# dnaX, DNA polymerase III subunit gamma/tau in Helicobacter pylori

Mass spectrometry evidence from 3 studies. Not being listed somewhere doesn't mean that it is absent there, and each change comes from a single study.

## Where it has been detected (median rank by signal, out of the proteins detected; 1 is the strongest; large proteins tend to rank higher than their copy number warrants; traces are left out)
- cultured cells: #700 of 1100 (3 studies, 580 to 770)

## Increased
- trypsin shaving vs no trypsin, 10 min, unfixed cells, in shaving supernatant of live Helicobacter pylori strain J99 cells: 12x (n=4)
- trypsin shaving vs no trypsin, 20 min, unfixed cells, in shaving supernatant of live Helicobacter pylori strain J99 cells: 7x (n=4)
- trypsin shaving vs no trypsin, 30 min, unfixed cells, in shaving supernatant of live Helicobacter pylori strain J99 cells: 24x (n=4)
- trypsin shaving vs no trypsin, 10 min, PFA-fixed cells, in shaving supernatant of live Helicobacter pylori strain J99 cells: quantified only in fixed trypsin 10 (n=4)